## PC P-44:4

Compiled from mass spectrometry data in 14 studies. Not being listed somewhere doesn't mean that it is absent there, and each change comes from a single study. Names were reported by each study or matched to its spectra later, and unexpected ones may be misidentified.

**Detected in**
- blood plasma (Homo sapiens)	4 studies
- blood serum (Homo sapiens)	4 studies
- kidney (Mus musculus)	2 studies
- sciatic nerve (Mus musculus)	2 studies
- blood plasma (Mus musculus)	2 studies
- pancreatic cyst fluid (Homo sapiens)	1 study
- retina (Mus musculus)	1 study
- dorsal root ganglion (Mus musculus)	1 study
- skeletal muscle (Mus musculus)	1 study
- blood plasma (Rattus norvegicus)	1 study
- colon (Rattus norvegicus)	1 study
- intestinal neoplasm (Rattus norvegicus)	1 study

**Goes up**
- blood plasma of male C57BL/6 mice; high-fat diet vs control diet, at 16 weeks: 5× (n=10)